Chromatin-enriched proteins of untreated wild-type mouse embryonic stem cells in 2i/Lif medium [1-214 of 3437]

Wild-type mouse embryonic stem cells were kept in naive-state medium containing Lif and the GSK3 and MEK inhibitors CHIR99021 and PD0325901 (2i), conditions under which DNA methyltransferase activity and DNA methylation are low. Chromatin was enriched by sequential detergent and salt washes, then Benzonase digestion and sonication of the insoluble pellet. These untreated cells were the controls for decitabine and azacytidine treatment.

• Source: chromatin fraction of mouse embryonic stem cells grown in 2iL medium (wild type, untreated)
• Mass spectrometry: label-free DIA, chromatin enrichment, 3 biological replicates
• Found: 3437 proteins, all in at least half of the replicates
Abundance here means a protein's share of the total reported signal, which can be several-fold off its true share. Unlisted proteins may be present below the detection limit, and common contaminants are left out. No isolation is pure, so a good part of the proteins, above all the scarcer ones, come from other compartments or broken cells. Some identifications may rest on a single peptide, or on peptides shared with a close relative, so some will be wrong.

Histone H4 (H4c1): 320000 ppm, known location: nucleus and chromosome; Histone H2B type 1-F/J/L (H2bc7/H2bc14/H2bc3/…): 33000 ppm, known location: nucleus and chromosome; Histone H1.5 (H1-5): 33000 ppm, known location: nucleus and chromosome; Histone H1.2 (H1-2): 30000 ppm, known location: nucleus and chromosome; Histone H1.4 (H1-4): 19000 ppm, known location: nucleus and chromosome; rRNA 2'-O-methyltransferase fibrillarin (Fbl): 18000 ppm, known location: nucleus and nucleolus; Histone H1.1 (H1-1): 17000 ppm, known location: nucleus and chromosome; Actin, cytoplasmic 1 (Actb/Actg1): 13000 ppm, known location: cytoplasm and cytoskeleton; Histone H2A.Z (H2az1/H2az2): 11000 ppm, known location: nucleus and chromosome; Nucleolin (Ncl): 7000 ppm, known location: nucleus and nucleolus; Heterogeneous nuclear ribonucleoproteins A2/B1 (Hnrnpa2b1): 5800 ppm, known location: nucleus and nucleoplasm; Nucleophosmin (Npm1): 5200 ppm, known location: nucleus and nucleolus; Large ribosomal subunit protein uL15 (Rpl27a): 4700 ppm, known location: cytoplasm; Core histone macro-H2A.1 (Macroh2a1): 4600 ppm, known location: nucleus and chromosome; Myb-binding protein 1A (Mybbp1a): 4500 ppm, known location: nucleus and nucleolus; Large ribosomal subunit protein eL27 (Rpl27): 4300 ppm, known location: cytoplasm and cytosol; Large ribosomal subunit protein eL22 (Rpl22): 4100 ppm, known location: cytoplasm; DNA topoisomerase 2-alpha (Top2a): 3900 ppm, known location: cytoplasm and nucleus; Lamin-B1 (Lmnb1): 3800 ppm, known location: nucleus; Elongation factor 1-alpha 1 (Eef1a1): 3800 ppm, known location: cytoplasm and nucleus; Vimentin (Vim): 3600 ppm, known location: cytoplasm and cytoskeleton; Heterogeneous nuclear ribonucleoproteins C1/C2 (Hnrnpc): 3500 ppm, known location: nucleus; SWI/SNF-related matrix-associated actin-dependent regulator of chromatin subfamily A member 5 (Smarca5): 3500 ppm, known location: nucleus and chromosome; ATP-dependent RNA helicase A (Dhx9): 3300 ppm, known location: nucleus and nucleoplasm; Nucleolar and coiled-body phosphoprotein 1 (Nolc1): 3300 ppm, known location: nucleus and nucleolus.
Ubiquitin-ribosomal protein eS31 fusion protein (Rps27a): 3200 ppm, known location: cytoplasm and nucleus; Nucleolar protein 56 (Nop56): 3100 ppm, known location: nucleus and nucleolus; Serine/arginine-rich splicing factor 3 (Srsf3): 3000 ppm, known location: nucleus and cytoplasm; Heterogeneous nuclear ribonucleoprotein A3 (Hnrnpa3): 2900 ppm, known location: nucleus; Nucleolar RNA helicase 2 (Ddx21): 2900 ppm, known location: nucleus and nucleolus; Heat shock cognate 71 kDa protein (Hspa8): 2800 ppm, known location: cytoplasm and melanosome; Nucleolar protein 1 (Nop2): 2800 ppm; Small ribosomal subunit protein uS4 (Rps9): 2800 ppm, known location: cytoplasm and nucleus; Large ribosomal subunit protein uL30 (Rpl7): 2700 ppm, known location: cytoplasm; ELAV-like protein 1 (Elavl1): 2600 ppm, known location: cytoplasm and nucleus; Large ribosomal subunit protein eL6 (Rpl6): 2600 ppm, known location: cytoplasm and cytosol; Heterogeneous nuclear ribonucleoprotein A1 (Hnrnpa1): 2500 ppm, known location: nucleus and cytoplasm; WD repeat-containing protein 43 (Wdr43): 2500 ppm, known location: nucleus and nucleolus; GTP-binding nuclear protein Ran (Ran): 2300 ppm, known location: nucleus and cytoplasm; Large ribosomal subunit protein eL13 (Rpl13): 2300 ppm, known location: cytoplasm; mRNA turnover protein 4 homolog (Mrto4): 2200 ppm, known location: nucleus and nucleolus; Large ribosomal subunit protein uL24 (Rpl26): 2200 ppm, known location: cytoplasm; Serine/arginine-rich splicing factor 1 (Srsf1): 2100 ppm, known location: cytoplasm and nucleus; Nucleolar protein 58 (Nop58): 2100 ppm, known location: nucleus and nucleolus; RNA cytidine acetyltransferase (Nat10): 2100 ppm, known location: nucleus and nucleolus; Probable ATP-dependent RNA helicase DDX5 (Ddx5): 2000 ppm, known location: nucleus and nucleolus; Serine/arginine-rich splicing factor 6 (Srsf6): 2000 ppm, known location: nucleus; Tubulin alpha-1C chain (Tuba1c): 1900 ppm, known location: cytoplasm and cytoskeleton; GTP-binding protein 4 (Gtpbp4): 1900 ppm, known location: nucleus and nucleolus; Eukaryotic translation initiation factor 6 (Eif6): 1900 ppm, known location: cytoplasm and nucleus.
Small ribosomal subunit protein eS25 (Rps25): 1900 ppm, known location: cytoplasm; Large ribosomal subunit protein eL15 (Rpl15): 1800 ppm, known location: cytoplasm; HEAT repeat-containing protein 1 (Heatr1): 1800 ppm; Probable ATP-dependent RNA helicase DDX27 (Ddx27): 1800 ppm, known location: nucleus and nucleolus; Tyrosine-protein kinase BAZ1B (Baz1b): 1700 ppm, known location: nucleus; FACT complex subunit SPT16 (Supt16h): 1700 ppm, known location: nucleus and chromosome; Histone H2B type 1-A (H2bc1): 1700 ppm, known location: nucleus and chromosome; Heterogeneous nuclear ribonucleoprotein D0 (Hnrnpd): 1700 ppm, known location: nucleus and cytoplasm; Large ribosomal subunit protein uL29 (Rpl35): 1700 ppm, known location: cytoplasm; Small nuclear ribonucleoprotein Sm D3 (Snrpd3): 1700 ppm, known location: cytoplasm and cytosol; U3 small nucleolar RNA-interacting protein 2 (Rrp9): 1700 ppm, known location: nucleus and nucleolus; Large ribosomal subunit protein eL36 (Rpl36): 1600 ppm, known location: cytoplasm and cytosol; Large ribosomal subunit protein eL8 (Rpl7a): 1600 ppm, known location: cytoplasm; Poly [ADP-ribose] polymerase 1 (Parp1): 1500 ppm, known location: chromosome and nucleus; H/ACA ribonucleoprotein complex subunit 1 (Gar1): 1500 ppm, known location: nucleus and nucleolus; Large ribosomal subunit protein uL22 (Rpl17): 1500 ppm, known location: cytoplasm; Large ribosomal subunit protein uL4 (Rpl4): 1500 ppm, known location: cytoplasm; Eukaryotic initiation factor 4A-III (Eif4a3): 1500 ppm, known location: nucleus and cytoplasm; Regulator of chromosome condensation (Rcc1): 1500 ppm, known location: nucleus and chromosome; Steroid hormone receptor ERR2 (Esrrb): 1500 ppm, known location: nucleus and cytoplasm; FACT complex subunit SSRP1 (Ssrp1): 1500 ppm, known location: nucleus and chromosome; Ubiquitin-like FUBI-ribosomal protein eS30 fusion protein (Fau): 1500 ppm, known location: nucleus and cytoplasm; Heterogeneous nuclear ribonucleoprotein U (Hnrnpu): 1500 ppm, known location: nucleus and chromosome; Importin subunit beta-1 (Kpnb1): 1500 ppm, known location: cytoplasm and nucleus; Ribosomal RNA small subunit methyltransferase NEP1 (Emg1): 1500 ppm, known location: nucleus and nucleolus.
Eukaryotic initiation factor 4A-I (Eif4a1): 1400 ppm, known location: cytoplasm and perinuclear region; High mobility group protein HMG-I/HMG-Y (Hmga1): 1400 ppm, known location: nucleus and chromosome; Large ribosomal subunit protein eL30 (Rpl30): 1400 ppm, known location: cytoplasm; Heterogeneous nuclear ribonucleoprotein K (Hnrnpk): 1400 ppm, known location: cytoplasm and nucleus; Ribosome production factor 2 homolog (Rpf2): 1400 ppm, known location: nucleus and nucleolus; Tubulin beta-5 chain (Tubb5): 1400 ppm, known location: cytoplasm and cytoskeleton; Large ribosomal subunit protein eL14 (Rpl14): 1400 ppm, known location: cytoplasm; WD repeat-containing protein 3 (Wdr3): 1300 ppm, known location: nucleus and nucleolus; Small ribosomal subunit protein eS6 (Rps6): 1300 ppm, known location: cytoplasm and nucleus; Pescadillo homolog (Pes1): 1300 ppm, known location: nucleus and nucleolus; Serine/arginine-rich splicing factor 7 (Srsf7): 1300 ppm, known location: nucleus and cytoplasm; Heterogeneous nuclear ribonucleoprotein M (Hnrnpm): 1300 ppm, known location: nucleus; PC4 and SFRS1-interacting protein (Psip1): 1300 ppm, known location: nucleus; RNA binding motif protein, X-linked-like-1 (Rbmxl1/Rbmx): 1300 ppm, known location: nucleus; Interleukin enhancer-binding factor 2 (Ilf2): 1300 ppm, known location: nucleus and nucleolus; U3 small nucleolar RNA-associated protein 4 homolog (Utp4): 1300 ppm, known location: nucleus and nucleolus; Histone deacetylase 1 (Hdac1): 1300 ppm, known location: nucleus; Periodic tryptophan protein 2 homolog (Pwp2): 1300 ppm, known location: nucleus and nucleolus; pre-rRNA 2'-O-ribose RNA methyltransferase FTSJ3 (Ftsj3): 1300 ppm, known location: nucleus and nucleolus; Ribosomal L1 domain-containing protein 1 (Rsl1d1): 1200 ppm, known location: nucleus and nucleolus; Nucleus accumbens-associated protein 1 (Nacc1): 1200 ppm, known location: nucleus and cytoplasm; Large ribosomal subunit protein uL30-like 1 (Rpl7l1): 1200 ppm; WD repeat domain 36 (Wdr36): 1200 ppm; Protein RRP5 homolog (Pdcd11): 1200 ppm, known location: nucleus and nucleolus; Heterogeneous nuclear ribonucleoprotein L (Hnrnpl): 1200 ppm, known location: nucleus and nucleoplasm.
Small ribosomal subunit protein uS11 (Rps14): 1200 ppm, known location: cytoplasm and nucleus; Coilin (Coil): 1200 ppm, known location: nucleus and cajal body; Heterogeneous nuclear ribonucleoprotein Q (Syncrip): 1100 ppm, known location: nucleus and nucleoplasm; RuvB-like 2 (Ruvbl2): 1100 ppm, known location: nucleus and nucleoplasm; Probable rRNA-processing protein EBP2 (Ebna1bp2): 1100 ppm, known location: nucleus and nucleolus; Ribosome biogenesis protein NSA2 homolog (Nsa2): 1100 ppm, known location: nucleus and nucleolus; Lymphocyte-specific helicase (Hells): 1100 ppm, known location: nucleus; Ribosome biogenesis regulatory protein homolog (Rrs1): 1100 ppm, known location: nucleus and nucleolus; Protein DEK (Dek): 1100 ppm, known location: nucleus; DDB1- and CUL4-associated factor 13 (Dcaf13): 1100 ppm, known location: nucleus and nucleolus; Histone-binding protein RBBP4 (Rbbp4): 1100 ppm, known location: nucleus and chromosome; Small ribosomal subunit protein uS9 (Rps16): 1100 ppm, known location: cytoplasm and nucleus; ATP-dependent RNA helicase DDX54 (Ddx54): 1100 ppm, known location: nucleus and nucleolus; RNA 3'-terminal phosphate cyclase-like protein (Rcl1): 1100 ppm, known location: nucleus and nucleolus; ATP-dependent RNA helicase DDX18 (Ddx18): 1100 ppm, known location: nucleus and nucleolus; Small ribosomal subunit protein uS3 (Rps3): 1000 ppm, known location: cytoplasm and nucleus; Protein Jade-1 (Jade1): 1000 ppm, known location: nucleus and chromosome; Probable ATP-dependent RNA helicase DDX47 (Ddx47): 1000 ppm, known location: nucleus and nucleolus; Structural maintenance of chromosomes protein 1A (Smc1a): 1000 ppm, known location: nucleus and chromosome; Nucleolar transcription factor 1 (Ubtf): 1000 ppm, known location: nucleus and nucleolus; DNA (cytosine-5)-methyltransferase 3-like (Dnmt3l): 1000 ppm, known location: nucleus; Nucleolar complex protein 2 homolog (Noc2l): 1000 ppm, known location: nucleus and nucleoplasm; Small ribosomal subunit protein eS8 (Rps8): 1000 ppm, known location: cytoplasm and membrane; Large ribosomal subunit protein uL13 (Rpl13a): 990 ppm, known location: cytoplasm; Small ribosomal subunit protein uS13 (Rps18): 980 ppm, known location: cytoplasm.
Matrin-3 (Matr3): 970 ppm, known location: nucleus; DNA topoisomerase 1 (Top1): 960 ppm, known location: nucleus and nucleolus; Heat shock protein beta-1 (Hspb1): 940 ppm, known location: cytoplasm and nucleus; Deoxynucleotidyltransferase terminal-interacting protein 2 (Dnttip2): 920 ppm, known location: nucleus and nucleolus; Bromodomain adjacent to zinc finger domain protein 2A (Baz2a): 920 ppm, known location: nucleus and nucleolus; ADP/ATP translocase 2 (Slc25a5): 920 ppm, known location: mitochondrion and membrane; Lamina-associated polypeptide 2, isoforms alpha/zeta (Tmpo): 910 ppm, known location: nucleus and chromosome; Nucleolar complex protein 4 homolog (Noc4l): 910 ppm, known location: nucleus and nucleolus; Poly(rC)-binding protein 2 (Pcbp2): 900 ppm, known location: nucleus and cytoplasm; Large ribosomal subunit protein eL38 (Rpl38): 880 ppm, known location: cytoplasm; RNA-binding protein Raly (Raly): 870 ppm, known location: nucleus; 60S ribosome subunit biogenesis protein NIP7 homolog (Nip7): 870 ppm, known location: nucleus and nucleolus; Histone H2A type 1-B (H2ac4/H2ac6/H2ac7/…): 870 ppm, known location: nucleus and chromosome; DNA damage-binding protein 1 (Ddb1): 870 ppm, known location: cytoplasm and nucleus; KRR1 small subunit processome component homolog (Krr1): 860 ppm, known location: nucleus and nucleolus; WD repeat-containing protein 74 (Wdr74): 850 ppm, known location: nucleus and nucleolus; U3 small nucleolar RNA-associated protein 6 homolog (Utp6): 850 ppm, known location: nucleus and nucleolus; Insulin-like growth factor 2 mRNA-binding protein 1 (Igf2bp1): 850 ppm, known location: nucleus and cytoplasm; Small ribosomal subunit protein eS1 (Rps3a): 840 ppm, known location: cytoplasm and nucleus; Splicing factor 3B subunit 1 (Sf3b1): 840 ppm, known location: nucleus; Importin subunit alpha-1 (Kpna2): 830 ppm, known location: cytoplasm and nucleus; N-alpha-acetyltransferase 40 (Naa40): 830 ppm, known location: cytoplasm and nucleus; Large ribosomal subunit protein eL18 (Rpl18): 830 ppm, known location: cytoplasm and cytosol; ATP-dependent RNA helicase DHX15 (Dhx15): 810 ppm, known location: nucleus and nucleolus; RRP12-like protein (Rrp12): 800 ppm, known location: nucleus and nucleolus.
Splicing factor U2AF 65 kDa subunit (U2af2): 800 ppm, known location: nucleus; Small subunit processome component 20 homolog (Utp20): 790 ppm, known location: nucleus and nucleolus; Polycomb protein Suz12 (Suz12): 790 ppm, known location: nucleus and chromosome; Transducin beta-like protein 3 (Tbl3): 780 ppm, known location: nucleus and nucleolus; Chromobox protein homolog 1 (Cbx1): 780 ppm, known location: nucleus; Remodeling and spacing factor 1 (Rsf1): 780 ppm; Transcription intermediary factor 1-beta (Trim28): 760 ppm, known location: nucleus; Activated RNA polymerase II transcriptional coactivator p15 (Sub1): 760 ppm, known location: nucleus; Small ribosomal subunit protein uS15 (Rps13): 760 ppm, known location: cytoplasm and nucleus; Prelamin-A/C (Lmna): 760 ppm, known location: nucleus and nucleoplasm; High mobility group protein HMGI-C (Hmga2): 760 ppm, known location: nucleus; Neuroguidin (Ngdn): 750 ppm, known location: nucleus and nucleolus; Glyceraldehyde-3-phosphate dehydrogenase (Gapdh): 750 ppm, known location: cytoplasm and cytosol; Splicing factor, proline- and glutamine-rich (Sfpq): 750 ppm, known location: nucleus and cytoplasm; Nucleolar protein 6 (Nol6): 740 ppm, known location: nucleus and nucleolus; RNA cytosine C(5)-methyltransferase NSUN2 (Nsun2): 740 ppm, known location: nucleus and nucleolus; NHP2-like protein 1 (Snu13): 740 ppm, known location: nucleus and nucleolus; Surfeit locus protein 6 (Surf6): 730 ppm, known location: nucleus and nucleoplasm; Polyadenylate-binding protein 2 (Pabpn1): 730 ppm, known location: cytoplasm and nucleus; Nuclear pore complex protein Nup133 (Nup133): 720 ppm, known location: nucleus and nuclear pore complex; E3 SUMO-protein ligase RanBP2 (Ranbp2): 720 ppm, known location: nucleus and nuclear pore complex; LINE-1 type transposase domain-containing protein 1 (L1td1): 710 ppm; Actin-like protein 6A (Actl6a): 710 ppm, known location: nucleus; Nuclear pore complex protein Nup93 (Nup93): 700 ppm, known location: nucleus and nuclear pore complex; Splicing factor 3B subunit 3 (Sf3b3): 690 ppm, known location: nucleus.
Large ribosomal subunit protein uL18 (Rpl5): 680 ppm, known location: cytoplasm and nucleus; Small nuclear ribonucleoprotein Sm D2 (Snrpd2): 680 ppm, known location: cytoplasm and cytosol; Nucleoporin Nup43 (Nup43): 680 ppm, known location: chromosome and centromere; WD repeat-containing protein 75 (Wdr75): 670 ppm, known location: nucleus and nucleolus; Histone-lysine N-methyltransferase EZH2 (Ezh2): 670 ppm, known location: nucleus and chromosome; RuvB-like 1 (Ruvbl1): 670 ppm, known location: nucleus and nucleoplasm; Heterogeneous nuclear ribonucleoprotein U-like protein 2 (Hnrnpul2): 670 ppm, known location: nucleus; Proliferation marker protein Ki-67 (Mki67): 670 ppm, known location: chromosome and nucleus; Telomere-associated protein RIF1 (Rif1): 660 ppm, known location: nucleus and chromosome; Metal-response element-binding transcription factor 2 (Mtf2): 660 ppm, known location: nucleus; ATPase family, AAA domain containing 2B (Atad2b): 660 ppm; Lamin-B2 (Lmnb2): 660 ppm, known location: nucleus; Nucleoporin 205 (Nup205): 650 ppm; Core histone macro-H2A.2 (Macroh2a2): 650 ppm, known location: nucleus and chromosome; Probable ATP-dependent RNA helicase DDX56 (Ddx56): 650 ppm, known location: nucleus and nucleolus; RNA-binding protein 34 (Rbm34): 650 ppm, known location: nucleus and nucleolus; Protein mago nashi homolog (Magoh/Magohb): 650 ppm, known location: nucleus and cytoplasm; Heat shock protein HSP 90-beta (Hsp90ab1): 640 ppm, known location: cytoplasm and melanosome; Large ribosomal subunit protein uL23 (Rpl23a): 640 ppm, known location: cytoplasm and nucleus; Structural maintenance of chromosomes protein 3 (Smc3): 630 ppm, known location: nucleus and chromosome; Integrator complex subunit 2 (Ints2): 630 ppm, known location: nucleus and cytoplasm; Spliceosome RNA helicase Ddx39b (Ddx39b): 610 ppm, known location: nucleus and cytoplasm; RNA-binding protein 28 (Rbm28): 610 ppm, known location: nucleus and nucleolus; ATP-dependent RNA helicase DDX24 (Ddx24): 600 ppm, known location: cytoplasm and nucleus; Nucleoplasmin-3 (Npm3): 600 ppm, known location: nucleus and nucleolus.
Small nuclear ribonucleoprotein Sm D1 (Snrpd1): 590 ppm, known location: cytoplasm and cytosol; Small ribosomal subunit protein uS8 (Rps15a): 590 ppm, known location: cytoplasm and nucleus; Scaffold attachment factor B1 (Safb): 580 ppm, known location: nucleus; CCAAT/enhancer-binding protein zeta (Cebpz): 580 ppm, known location: nucleus; Pre-mRNA-processing-splicing factor 8 (Prpf8): 580 ppm, known location: nucleus; Large ribosomal subunit protein uL3 (Rpl3): 580 ppm, known location: nucleus and nucleolus; U2 small nuclear ribonucleoprotein A' (Snrpa1): 580 ppm, known location: nucleus; E3 ubiquitin-protein ligase TRIP12 (Trip12): 570 ppm, known location: nucleus and nucleoplasm; Large ribosomal subunit protein eL28 (Rpl28): 570 ppm, known location: cytoplasm; Tubulin alpha-3 chain (Tuba3a): 570 ppm, known location: cytoplasm and cytoskeleton; U3 small nucleolar RNA-associated protein 15 homolog (Utp15): 570 ppm, known location: nucleus and nucleolus; F-actin-capping protein subunit alpha-2 (Capza2): 570 ppm; Heterogeneous nuclear ribonucleoprotein H (Hnrnph1): 570 ppm, known location: nucleus and nucleoplasm; Ribosome biogenesis protein NOP53 (Nop53): 570 ppm, known location: nucleus and nucleolus.

Histone H4, H2B and several linker histones dominate, together with the histone variants H2A.Z and macroH2A.1, nucleolar proteins and topoisomerase 2-alpha. Ribosomal proteins, actin and vimentin are also present, so the enrichment is partial.